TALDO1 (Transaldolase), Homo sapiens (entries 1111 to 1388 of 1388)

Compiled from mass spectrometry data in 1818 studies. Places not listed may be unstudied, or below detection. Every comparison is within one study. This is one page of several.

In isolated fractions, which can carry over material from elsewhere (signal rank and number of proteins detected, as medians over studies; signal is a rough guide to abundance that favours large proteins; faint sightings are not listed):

• myotubes, culture medium  rank 320 of 2500 (1 study)
• A549 cells, late endosomes (Homo sapiens with Influenza A virus)  rank 560 of 7200 (1 study)
• MCF-7 cells, extracellular vesicles  rank 300 of 2100 (3 studies, 250 to 510)
• HL-60 cells, nucleus  rank 280 of 1900 (1 study)
• LoVo cells, extracellular vesicles  rank 290 of 2000 (1 study)
• HCT116 cells, cytoplasm  rank 360 of 3000 (2 studies, 200 to 520)
• prefrontal cortex, large extracellular vesicles  rank 220 of 1100 (1 study)
• primary hepatocytes, culture medium  rank 200 of 870 (1 study)
• breast fibroblasts, extracellular vesicles  rank 290 of 1900 (1 study)
• angular gyrus, Sarkosyl-soluble fraction  rank 430 of 4000 (1 study)
• blood serum, depleted of abundant proteins  rank 220 of 1100 (3 studies, 40 to 230)
• HD-MB03 cells, nucleus  rank 320 of 2200 (1 study)
• appendix, lysosome-enriched fraction  rank 320 of 2100 (1 study)
• leukocyte- and platelet-rich fibrin, culture medium  rank 210 of 900 (1 study)
• liver, RIPA-soluble fraction  rank 330 of 2200 (1 study)
• colorectal cancer organoids, culture medium  rank 430 of 3700 (1 study)
• BLaER1 cells, chromatin  rank 510 of 4800 (1 study)
• neuroblastoma tumoroids, culture medium  rank 260 of 1200 (1 study)
• KG-1a cells, SMA-resistant membranes  rank 390 of 2700 (1 study)
• H1975 cells, culture medium  rank 260 of 1200 (1 study)
• HEK293T cells, culture medium  rank 310 of 1600 (1 study)
• LN-308 cells, culture medium  rank 260 of 1100 (1 study)
• A549 cells, early endosomes (Homo sapiens with Influenza A virus)  rank 680 of 7400 (1 study)
• HS-5 cells, culture medium  rank 350 of 1900 (1 study)
• metastatic melanoma tissue, extracellular vesicles  rank 630 of 6000 (1 study)
• cingulate gyrus, sarkosyl-insoluble fraction  rank 270 of 1100 (1 study)
• apoptotic bodies, extracellular vesicles  rank 380 of 2200 (1 study)
• amniotic fluid, extracellular vesicles  rank 480 of 3400 (3 studies, 400 to 690)
• MHCCLM3 cells, extracellular vesicles  rank 320 of 1500 (1 study)
• aorta, anion exchange late peak  rank 350 of 1700 (1 study)
• umbilical vein endothelial cells, mitochondria  rank 470 of 2900 (1 study)
• HCT116 cells, extracellular vesicles  rank 370 of 1800 (1 study)
• blood plasma, extracellular vesicles  rank 270 of 940 (4 studies, 220 to 300)
• MDA-MB-231 cells, sheddome supernatant  rank 400 of 2100 (1 study)
• blood plasma, depleted of abundant proteins  rank 280 of 1000 (5 studies, 150 to 770)
• CD4+ T cells, extracellular vesicles  rank 290 of 1000 (1 study)
• HCT116 cells, nucleus  rank 540 of 3500 (1 study)
• frontal cortex, high-speed pellet  rank 300 of 1100 (1 study)
• Caco-2 cells, extracellular vesicles  rank 380 of 1700 (1 study)
• ASC52telo cells, extracellular vesicles  rank 570 of 3700 (1 study)
• MIHA cells, extracellular vesicles  rank 400 of 1800 (1 study)
• SU-DHL-5 cells, chromatin  rank 550 of 3400 (1 study)
• HEK293T cells, microsomes  rank 760 of 6400 (1 study)
• brain microvascular endothelial cells, extracellular vesicles  rank 450 of 2200 (2 studies, 220 to 670)
• MDA-MB-231 cells, extracellular vesicles  rank 440 of 2000 (3 studies, 430 to 450)
• PANC-1 cells, extracellular vesicles  rank 490 of 2500 (1 study)
• HEK293 cells, nucleoplasm  rank 600 of 3700 (2 studies, 570 to 630)
• aorta, whole extract  rank 450 of 2000 (1 study)
• MCF10A cells, extracellular vesicles  rank 470 of 2100 (1 study)
• angular gyrus, sarkosyl-insoluble fraction  rank 900 of 7500 (1 study)
• THP-1 cells, culture medium  rank 470 of 2000 (1 study)
• brain, sarkosyl-insoluble fraction  rank 540 of 2500 (1 study)
• stomach, ultrafiltrate below 10 kDa  rank 450 of 1700 (1 study)
• aorta, heparin cation exchange peak  rank 480 of 1900 (1 study)
• iPSC-derived motor neurons, synaptosomes  rank 640 of 3300 (1 study)
• brain white matter, myelin  rank 760 of 4600 (1 study)
• AGS cells, extracellular vesicles  rank 430 of 1400 (1 study)
• NCI-H358 tumoroids, extracellular matrix extract  rank 570 of 2500 (1 study)
• substantia nigra, neuromelanin granules  rank 480 of 1800 (1 study)
• induced pluripotent stem cells, mitochondria-enriched membranes  rank 660 of 3300 (1 study)
• AGS cells, extracellular vesicles (Homo sapiens with Helicobacter pylori)  rank 450 of 1600 (1 study)
• naive pluripotent stem cells, chromatin  rank 880 of 5600 (1 study)
• HEK293F cells, nucleus  rank 880 of 5100 (1 study)
• C91/PL cells, virions (Homo sapiens with Human T-lymphotropic virus 1)  rank 560 of 2100 (1 study)
• trophectoderm stem cells, extracellular vesicles  rank 590 of 2300 (1 study)
• K562 cells, lysosomal insoluble fraction  rank 750 of 3600 (1 study)
• iPSC-derived cortical neurons, insoluble fraction  rank 720 of 3200 (1 study)
• HIPEC cells, extracellular vesicles (Homo sapiens with Human betaherpesvirus 5)  rank 610 of 2300 (1 study)
• iPSC-derived astrocytes, extracellular vesicles  rank 780 of 3600 (1 study)
• HEK293T cells, FUS droplets  rank 680 of 2400 (1 study)
• seminal plasma, extracellular vesicles  rank 660 of 2200 (1 study)
• BEAS-2B cells, nucleus  rank 860 of 3600 (1 study)
• NCI-H358 cells in decellularized lung scaffold, extracellular matrix extract (Homo sapiens with Rattus norvegicus)  rank 800 of 3000 (1 study)
• iPSC-derived astrocytes, extracellular vesicles (Homo sapiens with JC polyomavirus)  rank 890 of 3600 (1 study)
• MM.1S cells, cell surface  rank 820 of 2900 (1 study)
• pancreatic cancer cell lines, nucleus  rank 810 of 2800 (1 study)
• liver, low-speed pellet  rank 940 of 3600 (1 study)
• fibroblasts, mitochondria-enriched membranes  rank 910 of 3100 (1 study)
• neuroblastoma xenograft, plasma membrane  rank 1100 of 4300 (1 study)
• HCT116 cells, membranes  rank 1100 of 3800 (1 study)
• liver, microsomes  rank 1100 of 3800 (1 study)
• 16HBE14o- cells, microvesicles (Homo sapiens with Mycobacteroides abscessus)  rank 1300 of 4500 (1 study)
• iPSC-derived cardiac fibroblast matrix, decellularized extracellular matrix  rank 1600 of 5700 (1 study)

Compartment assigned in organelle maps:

• cytosol  U2OS cells, Flp-In 293 cells, HFFF2 cells, HEK293 cells, SGBS adipocytes, SGBS preadipocytes, THP-1 cells, HaCaT cells, iPSC-CMs, CFBE41o- cells, A549 cells
• cytoplasm  MRC-5 cells, fibroblasts, liver, HCT116 cells

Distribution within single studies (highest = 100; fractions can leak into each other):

• kidney cancer cell lines 100, pleura cancer cell lines 95, haematopoietic and lymphoid cancer cell lines 80, thyroid cancer cells 79, down to biliary tract cancer cell lines 36
• HBMEC/ciB cells crude membranes 100, HBMEC/ciB cells plasma membrane 99, hCMEC/D3 cells crude membranes 57, hCMEC/D3 cells plasma membrane 40
• SK-BR-3 cells 100, HCC1954 cells 78, MCF7 cells 72, HCC1569 cells 68, down to BT-549 cells 47
• BT-20 cells 100, HCC1419 cells 71, CAL-51 cells 46, SUM149PT cells 45, down to MDA-MB-157 cells 31
• induced pluripotent stem cells 100, neural progenitor cells 43, cortical neurons 39
• Kupffer cells 100, liver sinusoidal endothelial cells 54, hepatocytes 39, hepatic stellate cells 32
• HT-29 cells 100, induced pluripotent stem cells 49, RKO cells 35
• Caki-2 cells 100, A-498 cells 59, Caki-1 cells 23, ECRF24 cells 21, down to ACHN cells 18
• MM1 cells 100, SKM-1 cells 99, Mono-Mac-6 cells 92, ME-1 cells 88, down to KG-1a cells 34
• G-361 cells 100, SK-MEL-3 cells 74, RPMI-7951 cells 47, SH-4 cells 41, down to A375 cells 36
• SU.86.86 cells 100, TT cells 74, COR-L24 cells 47, KYSE-270 cells 28
• Hs 766T cells 100, AsPC-1 cells 96, PL45 cells 51, MIA PaCa-2 cells 44
• lateral ganglionic eminence 100, medial ganglionic eminence 99, striatum 65, cerebral cortex 61, down to subplate 32
• NUGC cells 100, HFE cells 37, MKN cells 32
• fractions of trophectoderm stem cells: whole 100, extracellular vesicles 23
• RPE1 cells 100, HCT116 cells 74, HEK293T cells 64, U2OS cells 44
• HuH-1 cells 100, SNU-387 cells 43, HuH-6 cells 38, HepG2 cells 28, down to SNU-182 cells 15
• K562 cells 100, SK-MEL-2 cells 73, MCF7 cells 71, A431 cells 65, down to NCI-H1975 cells 39
• MM.1S cells extracellular vesicles 100, H929 cells extracellular vesicles 29, U266 cells extracellular vesicles 11
• AsPC-1 cells 100, Panc 10.05 cells 77, SW1990 cells 40, PANC-1 cells 37, down to HPAC cells 26
• HuH-1 cells 100, SNU-387 cells 43, Huh-6 cells 38, HepG2 cells 28, down to SNU-182 cells 15
• NCI-H1437 cells culture medium 100, NCI-H1975 cells culture medium 48, NCI-H23 cells culture medium 45
• SK-OV-3 cells 100, JHOC-5 cells 53, CaOV3 cells 48, NIH:OVCAR-3 cells 40, down to IGROV1 cells 17
• red blood cells 100, reticulocytes 59, bone marrow reticulocytes 36
• fractions of neural stem cells: cytosol 100, whole 83, nucleus 20
• MDA-MB-231 cells 100, MCF10A cells 63, BT-549 cells 33
• fractions of HEK293T cells: whole 100, microsomes 72, REEP5-positive ER membrane vesicles 48
• fractions of HEK293T cells: whole 100, microsomes 65, SEC61b-positive ER membrane vesicles 43
• fractions of MDA-MB-231 cells: large extracellular vesicles 100, blebbisomes 67, motile vesicles 52, small extracellular vesicles 44

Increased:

• PeS-9 (4 µM, 48 h) vs DMSO vehicle, in human 22Rv1 prostate cancer cells: 1.5x (n=3)
• 24 h after induction vs uninduced, both DMSO vehicle, in chromatin fraction of human BLaER1 cells: 2.2x (n=3)
• activated platelet-rich plasma vs platelet-poor plasma, in blood plasma fractions of elderly patients after depletion of abundant proteins: 17x (n=32)
• 7 days storage vs immediate processing, citrate tube, in large extracellular vesicles isolated from blood plasma of healthy adults: 4.7x (n=3)
• COVID-19 patients vs healthy controls, in high-abundance-protein-depleted serum from adult humans: 1.4x (n=7)
• end of surgery vs before surgery, in serum of patients undergoing elective major surgery: 2.1x (n=20)
• first postoperative day vs before surgery, in serum of patients undergoing elective major surgery: 1.7x (n=20)
• SARS-CoV-2 infection (24 h) vs mock, in human Calu-3 cells: 2.3x (n=3)
• hESC-macrophage engraftment vs no macrophages, day 3, in engineered cardiac microtissues from human embryonic stem cell-derived cardiomyocytes and fibroblasts: 2.1x (n=7)
• day 70 vs day 0 of differentiation, in human cerebral organoids derived from stem cells: 1.3x (n=4)
• 0.1% blood spike-in vs no blood, in cerebrospinal fluid from human donors: 12x (n=4)
• rosiglitazone vs solvent control, in adipocytes differentiated in culture from stromal vascular fraction cells of human subcutaneous adipose tissue: 2.7x (n=7)
• orthochromatic stage vs polychromatophilic stage, in FACS-sorted erythroid cells from in vitro differentiation of human CD34+ hematopoietic stem and progenitor cells: 1.5x (n=4)
• cerebral amyloid angiopathy vs non-demented controls (Braak 0-3), in frontal cortex tissue homogenates from human donors: 1.6x (n=5)
• 5 µM FRB56 vs untreated, in patient-derived GNS166 glioma stem cells cultured as adherent neural stem cell cultures: 1.6x (n=4)
• gefitinib-resistant HCC827/GR vs parental HCC827, in human HCC827 lung adenocarcinoma cells: 1.6x (n=3)
• MRPS27 knockout vs wild type, in human HEK293 cells: 1.7x (n=4)
• MRPS31 knockout vs wild type, in human HEK293 cells: 2.1x (n=4)
• MG132 vs DMSO in cysteine-free medium, in human HEK293T cells: 1.8x (n=4)
• HNF4A SUMO consensus motif mutant (K365R, D367A) vs wild type, at day 9, in hepatic progenitor cells (day 9 of differentiation) derived from human embryonic stem cells: 1.5x (n=4)
• HNF4A DNA-binding domain deletion vs wild type, at day 16, in immature hepatocytes (day 16 of differentiation) derived from human embryonic stem cells: 1.6x (n=4)
• venetoclax-azacitidine resistant subline vs parental, in human HL-60 acute myeloid leukemia cells: 1.9x (n=4)
• 5 uM alpha-amanitin (24 h) vs DMSO control, in secretome (conditioned medium) of human Huh-7 cells: 1.3x (n=2)
• day 7 vs day 0 of differentiation, in human imBMEP-A immortalized bone marrow erythroid progenitor cells: 3.2x (n=8)
• Inflachromene (5 days) vs untreated, in proliferative early-passage human IMR90 lung fibroblasts: 2.3x (n=3)
• serum starvation (0.01% FBS, 1 day) vs complete medium, in proliferative early-passage human IMR90 lung fibroblasts: 1.7x (n=3)
• induced hepatocytes vs iPSCs, both control, in induced hepatocytes differentiated from human iPSCs in culture vs human induced pluripotent stem cells: 2x (n=5)
• Crohn's disease vs healthy control, in intestinal biopsies (ileum or colon) from newly diagnosed, treatment-naive patients and healthy controls: 1.6x (n=67)
• JC polyomavirus infection (day 28) vs mock infection, in small extracellular vesicles from the supernatant of human iPSC-derived astrocytes: 1.7x (n=4)
• hepatocellular carcinoma vs intrahepatic cholangiocarcinoma on normal liver, in fresh-frozen tumour tissue from patients with liver or bile duct cancers: 1.7x (n=6)
• long-term estrogen-deprived (LTED) vs parental, both serum-starved and unstimulated, in human MCF7 breast cancer cells: 1.7x (n=3)
• tamoxifen-resistant (TAMR) vs parental, both serum-starved and unstimulated, in human MCF7 breast cancer cells: 1.6x (n=3)
• long-term estrogen-deprived (LTED) cells in their own estrogen-free medium vs parental cells in normal medium, in human MCF7 breast cancer cells: 1.6x (n=3)
• long-term estrogen deprivation vs parental regular medium, in human MCF7 breast cancer cells: 1.7x (n=3)
• palbociclib (7 days) vs DMSO, in serum-free culture medium of human MDA-MB-231 breast cancer cells: 1.5x (n=3)
• MDA-MB-231 triple-negative breast cancer cells vs non-tumorigenic MCF-10A cells, in human MDA-MB-231 breast cancer cells vs human MCF-10A breast epithelial cells: 1.6x (n=9)
• 100 nM crenolanib vs DMSO control, in extracellular vesicles secreted by human MOLM-14 acute myeloid leukemia cells: 1.4x (n=3)
• 10 nM crenolanib plus 50 nM HPI-1 vs DMSO control, in extracellular vesicles secreted by human MOLM-14 acute myeloid leukemia cells: 1.4x (n=3)
• doxycycline-induced CDS2 knockout vs DMSO vehicle, in human OMM2.5 uveal melanoma cells expressing Cas9 with a doxycycline-inducible CDS2 sgRNA: 1.3x (n=3)
• 5 uM brequinar (7 days) vs DMSO, in human PaTu-8902 pancreatic cancer cells: 1.8x (n=3)
• erythrocytes vs circulating reticulocytes, in human erythrocytes isolated from peripheral blood vs human circulating reticulocytes isolated from peripheral blood: 1.7x (n=4)
• 0.22 um filtration vs non-processed, in stimulated whole saliva pooled from healthy adult volunteers: 2.3x (n=3)
• 0.45 um filtration vs non-processed, in stimulated whole saliva pooled from healthy adult volunteers: 2.9x (n=3)
• postoperative leakage vs no leakage, day 3 after surgery, in postoperative abdominal drain fluid from patients after pancreatic surgery: 2x (n=14)
• early-onset Alzheimer's disease vs age-matched cognitively unimpaired younger controls, in post-mortem middle temporal lobe grey matter from human donors: 2.2x (n=11)
• reconditioning with whole blood vs decellularized, in tissue-engineered human veins: 2.1x (n=15)
• etoposide-resistant WERI-ETOR vs parental WERI-RB1, in human WERI-RB1 retinoblastoma cells: 2x (n=5)

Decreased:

• EBV infection (2 days) vs uninfected, in primary B cells isolated from human peripheral blood and cultured: 1.3x (n=3)
• EBV infection (4 days) vs uninfected, in primary B cells isolated from human peripheral blood and cultured: 1.7x (n=3)
• EBV infection (7 days) vs uninfected, in primary B cells isolated from human peripheral blood and cultured: 2.2x (n=3)
• EBV infection (14 days) vs uninfected, in primary B cells isolated from human peripheral blood and cultured: 2.4x (n=3)
• EBV infection (28 days) vs uninfected, in primary B cells isolated from human peripheral blood and cultured: 2.3x (n=3)
• 4 months after COVID-19 vs acute phase, in serum from human adults depleted of abundant proteins: 1.9x (n=16)
• bone marrow (immature) reticulocytes vs circulating reticulocytes, in human bone marrow reticulocytes vs human circulating reticulocytes isolated from peripheral blood: 1.7x (n=4)
• BT-549 triple-negative breast cancer cells vs non-tumorigenic MCF-10A cells, in human BT-549 breast cancer cells vs human MCF-10A breast epithelial cells: 1.9x (n=9)
• 1% O2 vs 20% O2 for 7 days, in primary human coronary artery endothelial cells cultured for 7 days: 1.6x (n=5)
• cortical organoids (IDMA medium) vs undifferentiated iPSCs, in 10-week cortical organoids differentiated from human induced pluripotent stem cells vs human induced pluripotent stem cells (UCLiOO017-A-1 line): 1.6x (n=3)
• cortical organoids (BrainPhys medium) vs undifferentiated iPSCs, in 10-week cortical organoids differentiated from human induced pluripotent stem cells vs human induced pluripotent stem cells (UCLiOO017-A-1 line): 1.9x (n=3)
• conversion into adipocyte-like cells vs non-converted fibroblasts, in normal human dermal fibroblasts cultured in vitro: 1.6x (n=6)
• embryoid bodies vs iPSCs, in embryoid bodies differentiated from human hi12 iPSCs vs human hi12 induced pluripotent stem cells: 1.4x (n=3)
• UVA irradiation (7 days) vs unirradiated, in primary normal human epidermal keratinocytes (NHEK) expanded in culture: 1.7x (n=3)
• formalin fixation vs fresh-frozen, 120 min heat incubation, in human HEK293 cells: 2.5x (n=4)
• cPDS vs untreated, in human HEK293T cells: 1.7x (n=5)
• 100 µM trigonelline (24 h) vs untreated, in human HepG2 cells: 1.5x (n=3)
• HCMV infection (72 h) vs mock, in wild-type cells, in human HFF-1 foreskin fibroblasts: 1.6x (n=4)
• HCMV infection (72 h) vs mock, in ZAP knockout cells, in human HFF-1 foreskin fibroblasts: 1.5x (n=4)
• MG132 (from 2 h after infection) vs no MG132, in vaccinia virus infection at 12 h, in human HFFF-TERT fibroblasts: 1.3x (n=3)
• MERS-CoV infection (24 h) vs mock, in human Huh7 hepatoma cells: 1.4x (n=3)
• Ngn2-induced neurons (18 days) vs hiPSCs, in human hiPSC-derived Ngn2-induced neurons vs human hiPSCs: 1.8x (n=2)
• ATG12 knockout vs wild type, in day-12 induced neurons derived from human H9 embryonic stem cells: 1.4x (n=3)
• day 40 neurons vs undifferentiated iPSCs, in human iPSC-derived NGN2-induced glial-free excitatory neurons (igNeurons) differentiated from iPSCs: 2.3x (n=3)
• passage 0 vs day 17 of differentiation, in human induced pluripotent stem cells differentiated into keratinocytes in culture: 1.6x (n=5)
• day 5 vs day 0 of doxycycline-induced NGN3 differentiation, in human NGN3-inducible iPSC-derived neurons (NGN3m line) differentiated in culture: 1.9x (n=3)
• day 5 vs day 3 of doxycycline-induced NGN3 differentiation, in human NGN3-inducible iPSC-derived neurons (NGN3m line) differentiated in culture: 2.1x (n=3)
• day 7 of differentiation vs day 0 iPSCs, in human Ff-I01 iPSCs differentiated into hepatocyte-like cells in 2D culture: 1.9x (n=3)
• day 9 of differentiation vs day 0 iPSCs, in human Ff-I01 iPSCs differentiated into hepatocyte-like cells in 2D culture: 2.7x (n=3)
• day 11 of differentiation vs day 0 iPSCs, in human Ff-I01 iPSCs differentiated into hepatocyte-like cells in 2D culture: 3.1x (n=3)
• day 13 of differentiation vs day 0 iPSCs, in human Ff-I01 iPSCs differentiated into hepatocyte-like cells in 2D culture: 3.8x (n=3); this study has 2 more such comparisons
• chronic BRAF-inhibitor resistant vs parental, both DMSO-treated, in human K029A melanoma cells: 3.3x (n=3)
• differentiation day 3 (72 h) vs proliferating myoblasts (day -1), in immortalized human KM155C25 skeletal muscle satellite cells: 1.4x (n=3)
• differentiation day 4 (96 h) vs proliferating myoblasts (day -1), in immortalized human KM155C25 skeletal muscle satellite cells: 1.4x (n=3)
• fibrotic uninvolved airways vs non-fibrotic control airways, in airway cells laser-microdissected from human lung tissue sections: 1.9x (n=6)
• fibrotic honeycomb airways vs non-fibrotic control airways, in airway cells laser-microdissected from human lung tissue sections: 1.9x (n=6)
• classical Hodgkin lymphoma cells vs small lymphocytic lymphoma cells, in laser-microdissected cells from FFPE lymph node tissue of a patient with composite lymphoma: 2.1x (n=4, technical repeats)
• fixed for 24 h (1) vs fresh, in single human MDA cells: 1.6x (n=19)
• formalin-fixed paraffin-embedded vs fresh frozen preservation, in WHO grade I meningioma tumour tissue from patients: 1.6x (n=8)
• differentiation time point 10 vs time point 1, in human iPSC-derived patterned motor neurons: 1.9x (n=2)
• neural progenitor cells vs pluripotent stem cells, in neural progenitor cells differentiated from human induced pluripotent stem cells vs human induced pluripotent stem cells: 2.1x (n=6)
• signet ring carcinoma cells vs non-cancerous epithelial cells, in laser-microdissected cells from formalin-fixed prostate tissue of a patient with signet ring cell carcinoma: 1.9x (n=3)
• blood frozen at -80 °C for 21 days vs fresh, ultracentrifuged vesicles, in erythrocyte membrane vesicles from human donor erythrocytes, purified by ultracentrifugation on a citrate cushion: 8.3x (n=3)
• day 8 vs day 0 of neuronal induction, 3D culture, in human ReNcell neural stem cells differentiated into neurons: 1.5x (n=2)
• day 18 vs day 0 of neuronal induction, 3D culture, in human ReNcell neural stem cells differentiated into neurons: 2x (n=2)
• retinoic acid in 10% FBS for 6 days vs undifferentiated, in human SH-SY5Y neuroblastoma cells: 1.6x (n=3)
• keloid scar vs adjacent normal skin, in normal skin tissue adjacent to keloid scars from patients: 1.8x (n=6)
• PRDX6 knockout vs wild type, in human SNU475 hepatocarcinoma cells: 1.5x (n=4)
• 4 days vs 0 min of differentiation, in human pluripotent stem cells differentiating into cerebral organoids: 1.4x (n=4)
• 8 days vs 0 min of differentiation, in human pluripotent stem cells differentiating into cerebral organoids: 1.5x (n=4)
• oxaliplatin vs untreated, both with OGT knockdown, in human SW620 colorectal cancer cells: 2x (n=3)
• TNF plus cycloheximide (24 h) vs before treatment, in culture supernatant of human THP-1 cells: 1.5x (n=4)
• U266 EVs vs MM.1s EVs, in extracellular vesicles from human U266 multiple myeloma cells vs extracellular vesicles from human MM.1s multiple myeloma cells: 7.7x (n=3)
• DON vs untreated, in human U937 promonocytic cells: 1.3x (n=3)
• DON plus prostratin vs untreated, in human U937 promonocytic cells: 1.4x (n=3)

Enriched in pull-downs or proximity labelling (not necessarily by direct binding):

• FLAG-AK2 pull-down vs empty vector pull-down, both SDA crosslinked in cells, in anti-FLAG pull-downs from human 293 cells transfected with FLAG-AK2 vs anti-FLAG pull-downs from human 293 cells transfected with empty vector: 2.8x (n=3)
• ARNTL pull-down vs IgG, enzalutamide-resistant 42D cells, in RIME pull-downs from human 42D enzalutamide-resistant prostate cancer cells: 2.4x (n=4)
• anti-p110alpha pull-down vs IgG control, in immunoprecipitates from human EFE184 endometrial cancer cells: quantified only in p110alpha IP (n=3)
• EdU-biotin nascent DNA pull-down vs no biotin-azide control, in nascent DNA iPOND pull-downs from human HCT116 cells: quantified only in untreated (n=3)
• PP1alpha pull-down vs GFP alone, in Strep-Tactin pull-downs from human HEK293 Flp-In T-REx cells stably expressing Strep-HA tagged bait proteins: 2.9x (n=3)
• FICD-FLAG pull-down vs untagged FICD control, in anti-FLAG pull-downs from human HEK293T cells co-expressing FICD and PLD3: 2.1x (n=3)
• ARNTL pull-down vs IgG, cells in FBS, in RIME pull-downs from human LNCaP prostate cancer cells: 2.2x (n=4)
• ARNTL pull-down vs IgG, cells treated with enzalutamide for 48 h, in RIME pull-downs from human LNCaP prostate cancer cells: 2.3x (n=4)
• BirA*-KRasG12V pull-down vs BirA* alone, cells on plastic dishes, in streptavidin pull-downs from a human pancreatic cell line (KP4, Suit-2 or h6c7) expressing BirA* constructs: 2.4x (n=3)
• HA-tagged PfRh5 pull-down vs untagged control, both DSP crosslinked, in anti-HA immunoprecipitates from saponin-lysed Plasmodium falciparum 3D7 schizonts grown in human erythrocytes: quantified only in Rh5 DSP (n=3)
• TurboID-TAp53β pull-down vs TurboID alone, in streptavidin pull-downs from human U2OS Flp-In T-REx cells expressing TurboID fusions, induced with tetracycline for 24 h: quantified only in TAp53β (n=3)

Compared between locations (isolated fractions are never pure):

• extracellular vesicles vs neat plasma, in Homo sapiens blood plasma: 2.6x lower (n=2, technical repeats)
• density fraction 4 (endo-lysosomal-enriched EVs) vs fraction 1 (plasma membrane-enriched EVs), in extracellular vesicles isolated by density gradient from postmortem brain tissue of individuals with Alzheimer's disease: 2.1x lower (n=8)
• density fraction 8 vs fraction 1, in extracellular vesicles isolated by density gradient from postmortem brain tissue of individuals with Alzheimer's disease: 2.1x lower (n=5)
• milk fat globule membrane fraction vs intact milk fat globules, in washed milk fat globules from human breast milk: 5x lower (n=12)
• nucleus vs cytosol, resting cells, in Homo sapiens CD4+ T cells: 5.7x lower (n=3)
• membrane/organelle fraction vs cytosol, resting cells, in Homo sapiens CD4+ T cells: 3.1x lower (n=3)
• artery vs adjacent parenchyma, non-demented control, in Homo sapiens: 2.2x higher (n=4)
• isolated cerebral vessels vs bulk cortical tissue, in cortical brain tissue of healthy adult humans: 2.2x lower (n=4)
• nucleus vs cytoplasm in mock-infected cells, in Homo sapiens cultured cells: 17x lower (n=4)
• supermeres vs extracellular vesicle pellet, 2D culture, in conditioned medium of human DiFi colorectal cancer cells: 3x higher (n=3)
• supermeres vs extracellular vesicle pellet, 3D culture, in conditioned medium of human DiFi colorectal cancer cells: 2.5x higher (n=3)
• embryonic stem cells vs foreskin fibroblasts, in Homo sapiens: 1.9x higher (n=3)
• nuclear vs cytoplasmic fraction, mock-infected, in Homo sapiens foreskin fibroblasts: 18x lower (n=3)
• HBMEC/ciB vs hCMEC/D3 plasma membrane, in Homo sapiens plasma membrane: 2.4x higher (n=3)
• immortalized HCMEC/D3 cells vs primary HBMVEC, in Homo sapiens: 1.6x lower (n=3)
• nuclear fraction vs cytoplasmic fraction, in Homo sapiens HEK293F cells: 3.5x lower (n=4)
• microsomes vs cell lysate, in human HEK293T cells expressing cleavable epitope-tagged REEP5: 1.5x lower (n=3)
• microsomes vs cell lysate, in human HEK293T cells expressing cleavable epitope-tagged SEC61b: 1.6x lower (n=3)
• HT-29 cells vs iPSCs, in Homo sapiens: 2.1x higher (n=3)
• Huh-7 Lunet hepatoma cells vs HEK293 cells, in Homo sapiens: 2.8x higher (n=4)
• HUVECs vs iPSCs, in Homo sapiens: 1.9x higher (n=3)
• MCF-7 vs HEK293 cells, in Homo sapiens: 1.6x higher (n=3)
• monocytes vs CD8+ T cells, in Homo sapiens: 2.2x higher (n=4)
• extracellular vesicle fraction vs soluble factor fraction, in serum-free conditioned medium of human MRC5 lung fibroblasts: 2.8x lower (n=5)
• nucleus vs whole cell input, in human neural stem cells: 3.9x lower (n=4)
• nucleus vs cytosol, in human neural stem cells: 4.9x lower (n=4)
• RKO cells vs iPSCs, in Homo sapiens: 1.4x lower (n=3)
• SCC-25 cells vs HSC-6 cells, in Homo sapiens: 3.4x higher (n=3)
• spinal cord vs cerebral cortex, in formalin-fixed paraffin-embedded mid-gestation human fetal brain tissue (14-16 gestational weeks): 1.6x lower (n=6)
• small extracellular vesicles vs cell lysate, in human SW480 colorectal cancer cells: 2.7x lower (n=3)
• large extracellular vesicles vs cell lysate, in human SW480 colorectal cancer cells: 2.4x lower (n=3)
• small membrane-bound remnants vs cell lysate, in human SW480 colorectal cancer cells: 11x lower (n=3)
• small extracellular vesicles vs cell lysate, in human SW620 colorectal cancer cells: 13x lower (n=3)
• large extracellular vesicles vs cell lysate, in human SW620 colorectal cancer cells: 9.1x lower (n=3)
• small membrane-bound remnants vs cell lysate, in human SW620 colorectal cancer cells: 7.7x lower (n=3)
• extruded nanovesicles vs whole cell lysate, in Homo sapiens trophectoderm stem cells: 14x lower (n=5)
• extracellular vesicles vs whole cell lysate, in Homo sapiens trophectoderm stem cells: 4x lower (n=6)
• type 2 vs type 1 fibres, before training, in Homo sapiens: 1.8x higher (n=5)
• purified myelin vs white matter homogenate, in Homo sapiens white matter: 5.4x lower (n=2)
• white matter vs cortex in control brain, in laser-microdissected formalin-fixed post-mortem human brain tissue: 3.6x higher (n=3)

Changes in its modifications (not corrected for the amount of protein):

• K203 acetylation (P37837): HDAC3 knockout with catalytically inactive HDAC3 vs wild type, in human HAP1 cells: 1.4x lower (n=3)
• K219 acetylation (P37837): HDAC3 knockout with catalytically inactive HDAC3 vs wild type, in human HAP1 cells: 1.4x lower (n=3)
• K225 acetylation (P37837): HDAC3 knockout with catalytically inactive HDAC3 vs wild type, in human HAP1 cells: 1.5x lower (n=3)
• K245 acetylation (P37837): HDAC3 knockout with catalytically inactive HDAC3 vs wild type, in human HAP1 cells: 2.2x lower (n=3)
• K292 acetylation (P37837): HDAC3 knockout with catalytically inactive HDAC3 vs wild type, in human HAP1 cells: 1.8x lower (n=3)
• K314 acetylation (P37837): HDAC3 knockout with catalytically inactive HDAC3 vs wild type, in human HAP1 cells: 1.7x lower (n=3)
• K71 acetylation (P37837): HDAC3 knockout with catalytically inactive HDAC3 vs wild type, in human HAP1 cells: 1.4x lower (n=3)
• S205 phosphorylation (P37837): 2 µM rosiglitazone vs solvent control, in differentiated human SGBS adipocytes at day 12: quantified only in rosiglitazone (n=4)
• S237 phosphorylation (P37837): orthochromatic stage vs polychromatophilic stage, in FACS-sorted erythroid cells from in vitro differentiation of human CD34+ hematopoietic stem and progenitor cells: 2x higher (n=4)
• S256 phosphorylation (P37837): DYRK1A(WT)-SFB overexpression vs parental, in human RPE-1 retinal pigment epithelial cells: 2.4x lower (n=4)
• S256 phosphorylation (P37837): kinase-dead DYRK1A(K188R)-SFB vs wild-type DYRK1A-SFB overexpression, in human RPE-1 retinal pigment epithelial cells: 2.2x higher (n=4)